Title: Plasmodium falciparum PF3D7_1434800, Mitochondrial acidic protein MAM33, putative

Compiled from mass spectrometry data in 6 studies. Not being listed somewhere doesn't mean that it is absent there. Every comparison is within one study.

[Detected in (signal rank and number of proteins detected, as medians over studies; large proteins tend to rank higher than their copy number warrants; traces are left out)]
gametocytes; no. 110 of 4300 (1 study)
asexual blood stage (Plasmodium falciparum with Homo sapiens); no. 200 of 5900 (1 study)
cultured cells; no. 180 of 3800 (2 studies, 140 to 220)
cultured cells (Plasmodium falciparum with Homo sapiens); no. 360 of 2500 (1 study)
stage V gametocytes; no. 440 of 2300 (1 study)

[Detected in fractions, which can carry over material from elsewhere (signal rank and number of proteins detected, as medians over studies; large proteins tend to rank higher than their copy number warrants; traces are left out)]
gametocytes, 45-60% sucrose fraction; no. 110 of 1700 (1 study)
gametocytes, 25-35% sucrose fraction; no. 140 of 1600 (1 study)
gametocytes, 35-45% sucrose fraction; no. 150 of 1700 (1 study)